Homo sapiens TMEM2 (Transmembrane protein 2, isoform CRA_b) [A0A024R229]

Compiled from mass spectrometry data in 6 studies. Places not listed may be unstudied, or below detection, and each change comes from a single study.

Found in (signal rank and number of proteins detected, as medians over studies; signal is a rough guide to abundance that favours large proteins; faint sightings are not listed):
* LM2 cells: rank 1200 of 7400 (1 study)
* saliva: rank 650 of 1000 (1 study)
* brain microvascular endothelial cells: rank 2200 of 4400 (2 studies, 2100 to 2400)
* coronary artery smooth muscle cells: rank 2400 of 3800 (1 study)

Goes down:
* pancreatic cells differentiated in vitro from human embryonic stem cell line HUES8 | day 59 duct-like organoids vs day 13 pancreatic progenitors | 1.3x (n=3)